CYP1 (Peptidyl-prolyl cis-trans isomerase), Candida albicans

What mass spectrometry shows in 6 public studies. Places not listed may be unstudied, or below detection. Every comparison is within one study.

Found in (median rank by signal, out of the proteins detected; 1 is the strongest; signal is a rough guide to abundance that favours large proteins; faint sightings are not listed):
  bone marrow-derived macrophages (Mus musculus with Candida albicans)	rank 240 of 9300 (1 study)
  cultured cells	rank 160 of 3600 (3 studies, 49 to 290)

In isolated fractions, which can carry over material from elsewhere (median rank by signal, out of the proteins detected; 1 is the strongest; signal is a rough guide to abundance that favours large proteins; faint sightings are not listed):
  biofilm, extracellular vesicles	rank 90 of 400 (1 study)
  cultured cells, mitochondria	rank 420 of 2000 (1 study)

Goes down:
  Candida albicans SC5314 cells | Spider medium vs YNB minimal medium | 1.6-fold (n=4)